## DDX23, RNA helicase, Gallus gallus

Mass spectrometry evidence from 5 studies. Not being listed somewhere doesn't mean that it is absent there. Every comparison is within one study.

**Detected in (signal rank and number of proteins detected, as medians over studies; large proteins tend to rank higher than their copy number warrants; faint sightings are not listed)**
bursa of Fabricius (Gallus gallus with Reticuloendotheliosis virus)	no. 260 of 5600 (1 study)
chondrogenic micromass culture	no. 720 of 5900 (1 study)
DT40 cells	no. 760 of 6100 (1 study)
midbrain	no. 1000 of 5800 (1 study)

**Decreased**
chondrogenic micromass cultures from chicken embryonic limb bud chondroprogenitor cells | day 15 vs day 1 of chondrogenic culture | 2x (n=3)
chondrogenic micromass cultures from chicken embryonic limb bud chondroprogenitor cells | day 6 vs day 1 of chondrogenic culture | 1.5x (n=3)

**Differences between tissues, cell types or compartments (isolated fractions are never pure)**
Gallus gallus embryo cells | migrasomes (collagen) vs cell body | 2.6x lower (n=3)
Gallus gallus embryo cells | migrasomes (trypsin) vs cell body | 2.5x lower (n=2)